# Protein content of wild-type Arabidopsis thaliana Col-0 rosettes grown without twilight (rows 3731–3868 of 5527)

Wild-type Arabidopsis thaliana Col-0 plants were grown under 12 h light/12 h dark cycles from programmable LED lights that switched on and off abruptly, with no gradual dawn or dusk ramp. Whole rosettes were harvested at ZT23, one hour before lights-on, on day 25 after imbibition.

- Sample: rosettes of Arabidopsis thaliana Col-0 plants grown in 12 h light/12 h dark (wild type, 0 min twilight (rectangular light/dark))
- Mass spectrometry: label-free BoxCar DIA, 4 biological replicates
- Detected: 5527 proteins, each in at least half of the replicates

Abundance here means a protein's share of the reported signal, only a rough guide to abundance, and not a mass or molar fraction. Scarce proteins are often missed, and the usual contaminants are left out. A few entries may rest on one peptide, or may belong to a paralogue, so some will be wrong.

- At3g22845 – Transmembrane emp24 domain-containing protein p24beta3 [Q9LIL4] — 9.5 ppm
- RANGAP2 – RAN GTPase-activating protein 2 [Q9M651] — 9.5 ppm
- BG2 – Glucan endo-1,3-beta-glucosidase, acidic isoform [P33157] — 9.5 ppm
- AT5G55530 – Calcium-dependent lipid-binding (CaLB domain) family protein — 9.5 ppm
- TOL3 – TOM1-like protein 3 [Q9LPL6] — 9.5 ppm
- At4g36390 – CDK5RAP1-like protein [Q8H0V1] — 9.4 ppm
- AT5G02710.1 – zinc/iron-chelating domain protein — 9.4 ppm
- KINB2 – SNF1-related protein kinase regulatory subunit beta-2 [Q9SCY5] — 9.4 ppm
- SPR1 – Protein SPIRAL1 [Q9SJW3] — 9.4 ppm
- SBT1.6 – Subtilisin-like protease SBT1.6 [O49607] — 9.4 ppm
- AIR3 – Subtilisin-like protease SBT5.3 [Q9ZSP5] — 9.4 ppm
- AT1G08220 – ATPase complex subunit — 9.4 ppm
- PIRL9 – Plant intracellular Ras-group-related LRR protein 9 [Q8VYG9] — 9.4 ppm
- At3g52155 – Uncharacterized protein At3g52155, chloroplastic [Q94BY1] — 9.4 ppm
- At5g21060 – Glyceraldehyde-3-phosphate dehydrogenase-like family protein [AT5G21060] — 9.4 ppm
- CDC5 – Cell division cycle 5-like protein [P92948] — 9.4 ppm
- At5g54630 – zinc finger protein-like protein [AT5G54630] — 9.4 ppm
- At2g03980 – GDSL esterase/lipase At2g03980 [Q9SIF5] — 9.3 ppm
- SCPL35 – Serine carboxypeptidase-like 35 [Q9LEY1] — 9.3 ppm
- ISA2 – Isoamylase 2, chloroplastic [Q8L735] — 9.3 ppm
- TMK1 – Receptor protein kinase TMK1 [P43298] — 9.3 ppm
- ABCG11 – ABC transporter G family member 11 [Q8RXN0] — 9.3 ppm
- IF3-4 – Translation initiation factor IF3-4, chloroplastic [Q94B52] — 9.3 ppm
- CRT3 – Calreticulin-3 [O04153] — 9.3 ppm
- RH51 – DEAD-box ATP-dependent RNA helicase 51 [Q9LIH9] — 9.3 ppm
- At5g23250 – Succinate--CoA ligase [ADP-forming] subunit alpha-2, mitochondrial [Q8LAD2] — 9.3 ppm
- TMN9 – Transmembrane 9 superfamily member 9 [Q9C5N2] — 9.3 ppm
- LSF1 – Phosphoglucan phosphatase LSF1, chloroplastic [F4J117] — 9.3 ppm
- G6PD6 – Glucose-6-phosphate 1-dehydrogenase 6, cytoplasmic [Q9FJI5] — 9.3 ppm
- BIR2 – Inactive LRR receptor-like serine/threonine-protein kinase BIR2 [Q9LSI9] — 9.3 ppm
- LYSA2 – Diaminopimelate decarboxylase 2, chloroplastic [Q94A94] — 9.3 ppm
- AT5G14720 – Protein kinase superfamily protein — 9.3 ppm
- NPSN12 – Novel plant SNARE 12 [Q9LNH6] — 9.2 ppm
- At1g61710 – Cysteine/Histidine-rich C1 domain family protein [AT1G61710] — 9.2 ppm
- PER33 – Peroxidase 33 [P24101] — 9.2 ppm
- CBSDUF2 – DUF21 domain-containing protein At4g14230 [Q4V3C7] — 9.2 ppm
- At5g04600 – RNA-binding (RRM/RBD/RNP motifs) family protein [AT5G04600] — 9.2 ppm
- FIM5 – Fimbrin-5 [Q9FKI0] — 9.2 ppm
- BIO2 – Biotin synthase, mitochondrial [P54967] — 9.2 ppm
- ORLIKE – Protein ORANGE-LIKE, chloroplastic [Q8VYD8] — 9.2 ppm
- AT1G80770.1 – P-loop containing nucleoside triphosphate hydrolases superfamily protein — 9.2 ppm
- At5g18490 – vacuolar sorting-associated protein (DUF946) [AT5G18490] — 9.2 ppm
- At5g10020 – Probable inactive receptor kinase At5g10020 [Q0WR59] — 9.2 ppm
- AT1G66520 – formyltransferase — 9.2 ppm
- At2g32600 – hydroxyproline-rich glycoprotein family protein [AT2G32600] — 9.2 ppm
- AT3G03330 – NAD(P)-binding Rossmann-fold superfamily protein — 9.2 ppm
- GH3.15 – Indole-3-acetic acid-amido synthetase GH3.15 [Q8GZ29] — 9.2 ppm
- ZW10 – Centromere/kinetochore protein zw10 homolog [O48626] — 9.1 ppm
- ALT2/ALT1/ALT3 – Acyl-acyl carrier protein thioesterase ATL2, chloroplastic [Q9C7I8] — 9.1 ppm
- MSRB1 – Peptide methionine sulfoxide reductase B1, chloroplastic [Q9C8M2] — 9.1 ppm
- HDT1 – Histone deacetylase HDT1 [Q9FVE6] — 9.1 ppm
- At5g03905 – Iron-sulfur assembly protein IscA-like 2, mitochondrial [Q8LCY2] — 9.1 ppm
- TOC132 – Translocase of chloroplast 132, chloroplastic [Q9SLF3] — 9.1 ppm
- At5g48440 – FAD-dependent oxidoreductase family protein [AT5G48440] — 9.1 ppm
- At5g03370 – acylphosphatase family [AT5G03370] — 9.1 ppm
- At1g49140 – NADH dehydrogenase [ubiquinone] 1 beta subcomplex subunit 10-A [Q9M9B4] — 9.1 ppm
- PSB28 – Photosystem II reaction center PSB28 protein, chloroplastic [Q8W0Y8] — 9.1 ppm
- EMB514 – Protein EMBRYO DEFECTIVE 514 [Q8L557] — 9.1 ppm
- At3g22520 – spindle assembly abnormal protein [AT3G22520] — 9.1 ppm
- CRR41 – Protein CHLORORESPIRATORY REDUCTION 41, chloroplastic [Q9C685] — 9.1 ppm
- At1g11820 – Glucan endo-1,3-beta-glucosidase 1 [O65399] — 9.1 ppm
- CAND7 – Protein CANDIDATE G-PROTEIN COUPLED RECEPTOR 7 [F4JY11] — 9.1 ppm
- CPK11/CPK4 – Calcium-dependent protein kinase 11 [Q39016] — 9.1 ppm
- JAR1 – Jasmonoyl--L-amino acid synthetase JAR1 [Q9SKE2] — 9 ppm
- At1g73240 – nucleoporin protein Ndc1-Nup protein [AT1G73240] — 9 ppm
- UBA2C – UBP1-associated protein 2C [Q9LKA4] — 9 ppm
- AT2G47960.1 – trafficking protein particle complex subunit-like protein — 9 ppm
- CER2 – Protein ECERIFERUM 2 [Q39048] — 9 ppm
- MPPalpha2 – Probable mitochondrial-processing peptidase subunit alpha-2, chloroplastic/mitochondrial [O04308] — 9 ppm
- RPL36AA – Large ribosomal subunit protein eL42z/eL42y [O23290] — 9 ppm
- AT1G23440 – Peptidase C15%2C pyroglutamyl peptidase I-like protein — 9 ppm
- CCB2 – Protein COFACTOR ASSEMBLY OF COMPLEX C SUBUNIT B CCB2, chloroplastic [Q9FJ81] — 9 ppm
- At5g11280 – tail fiber [AT5G11280] — 9 ppm
- At1g50020 – tubulin alpha-6 chain [AT1G50020] — 9 ppm
- At1g04680/At4g13710 – Probable pectate lyase 1 [Q940Q1] — 9 ppm
- At5g57040 – Lactoylglutathione lyase / glyoxalase I family protein [AT5G57040] — 9 ppm
- RER1B – Protein RER1B [O48671] — 9 ppm
- AT1G51400.1 – Photosystem II 5 kD protein — 9 ppm
- UBC1/UBC2 – Ubiquitin-conjugating enzyme E2 1 [P25865] — 9 ppm
- At4g02820 – Pentatricopeptide repeat-containing protein At4g02820, mitochondrial [Q9SY07] — 9 ppm
- PDIL5-1 – Protein disulfide-isomerase 5-1 [Q8GYD1] — 8.9 ppm
- RPL8C – Large ribosomal subunit protein uL2x [Q42064] — 8.9 ppm
- AT1G22200 – Endoplasmic reticulum vesicle transporter protein — 8.9 ppm
- At2g41900 – Zinc finger CCCH domain-containing protein 30 [P93755] — 8.9 ppm
- P58IPK – DnaJ protein P58IPK homolog [Q9LYW9] — 8.9 ppm
- BETAC-AD – Beta-adaptin-like protein C [O81742] — 8.9 ppm
- TTM3 – Triphosphate tunnel metalloenzyme 3 [Q9SIY3] — 8.9 ppm
- OSCA1 – Hyperosmolality-gated Ca2+ permeable channel 1.1 [Q9XEA1] — 8.9 ppm
- MSSP1 – Monosaccharide-sensing protein 1 [Q96290] — 8.9 ppm
- MCM3 – DNA replication licensing factor MCM3 [Q9FL33] — 8.9 ppm
- RABE1A – Ras-related protein RABE1a [O24466] — 8.9 ppm
- MRL7L – Thioredoxin-like fold domain-containing protein MRL7L, chloroplastic [Q9SKB6] — 8.9 ppm
- MLP28 – MLP-like protein 28 [Q9SSK9] — 8.8 ppm
- At1g58280 – Phosphoglycerate mutase-like protein 2 [F4IBB2] — 8.8 ppm
- RBL9 – RHOMBOID-like protein 9, chloroplastic [Q9FFX0] — 8.8 ppm
- EXL2 – Protein EXORDIUM-like 2 [Q9FE06] — 8.8 ppm
- PHOX4 – Protein PHOX4 [F4JTI1] — 8.8 ppm
- RABG3B – Ras-related protein RABG3b [O04157] — 8.8 ppm
- AT3G18430 – Calcium-binding EF-hand family protein — 8.8 ppm
- TRPA1 – Tryptophan synthase alpha chain [O22765] — 8.8 ppm
- SEC23A – Protein transport protein SEC23 A [Q84WV4] — 8.8 ppm
- FRS7/FRS12 – Protein FAR1-RELATED SEQUENCE 7 [Q9M8J3] — 8.8 ppm
- CSP1 – Cold shock protein 1 [O65639] — 8.8 ppm
- At3g17770 – Dihydroxyacetone kinase [AT3G17770] — 8.8 ppm
- MORF1 – Multiple organellar RNA editing factor 1, mitochondrial [O49429] — 8.7 ppm
- AT3G59490 – Uncharacterized protein — 8.7 ppm
- RH11 – DEAD-box ATP-dependent RNA helicase 11 [Q8LA13] — 8.7 ppm
- PRS5 – Ribose-phosphate pyrophosphokinase 5, chloroplastic [O64888] — 8.7 ppm
- FEY – Dehydrogenase/reductase SDR family member FEY [F4JJR8] — 8.7 ppm
- COPT5 – Copper transporter 5 [Q93VM8] — 8.7 ppm
- AT3G59500 – Integral membrane HRF1 family protein — 8.7 ppm
- CRS2B – Chloroplastic group IIB intron splicing facilitator CRS2-B, chloroplastic [Q9LF14] — 8.7 ppm
- LRX4 – Leucine-rich repeat extensin-like protein 4 [Q9LHF1] — 8.7 ppm
- TPL – Protein TOPLESS [Q94AI7] — 8.7 ppm
- MKK4 – Mitogen-activated protein kinase kinase 4 [O80397] — 8.7 ppm
- AT3G04260.1 – plastid transcriptionally active 3 — 8.7 ppm
- At5g23575 – Transmembrane CLPTM1 family protein [AT5G23575] — 8.6 ppm
- At5g34940 – Heparanase-like protein 3 [Q9FZP1] — 8.6 ppm
- AT1G55160 – WAS/WASL-interacting family protein — 8.6 ppm
- HRD3A – ERAD-associated E3 ubiquitin-protein ligase component HRD3A [Q9LM25] — 8.6 ppm
- VPS2.1 – Vacuolar protein sorting-associated protein 2 homolog 1 [Q9SKI2] — 8.6 ppm
- COG5 – Conserved oligomeric Golgi complex subunit 5 [Q9C9V9] — 8.6 ppm
- At3g53390 – Transducin/WD40 repeat-like superfamily protein [AT3G53390] — 8.6 ppm
- At4g28450 – WD repeat and SOF domain-containing protein 1 [AT4G28450] — 8.6 ppm
- At1g79720 – Eukaryotic aspartyl protease family protein [AT1G79720] — 8.6 ppm
- AT1G72340 – NagB/RpiA/CoA transferase-like superfamily protein — 8.6 ppm
- At1g77710 – Ubiquitin-fold modifier 1 [Q9CA23] — 8.6 ppm
- At5g11680 – classical AGP protein [AT5G11680] — 8.6 ppm
- GAMMACA3 – Gamma carbonic anhydrase 3, mitochondrial [Q94AU7] — 8.5 ppm
- At2g37500 – Arginine biosynthesis bifunctional protein ArgJ, chloroplastic [Q9ZUR7] — 8.5 ppm
- At2g21860 – violaxanthin de-epoxidase-like protein [AT2G21860] — 8.5 ppm
- XCP1 – Cysteine protease XCP1 [O65493] — 8.5 ppm
- At3g51730 – saposin B domain-containing protein [AT3G51730] — 8.5 ppm
- FKGP – Bifunctional fucokinase/GDP-fucose pyrophosphorylase [Q9LNJ9] — 8.5 ppm
- At5g42570 – B-cell receptor-associated 31-like protein [AT5G42570] — 8.5 ppm
- At4g28210 – embryo defective 1923 [AT4G28210] — 8.5 ppm
- FTSH9 – ATP-dependent zinc metalloprotease FTSH 9, chloroplastic [Q9FIM2] — 8.5 ppm
- AHA3 – ATPase 3, plasma membrane-type [P20431] — 8.5 ppm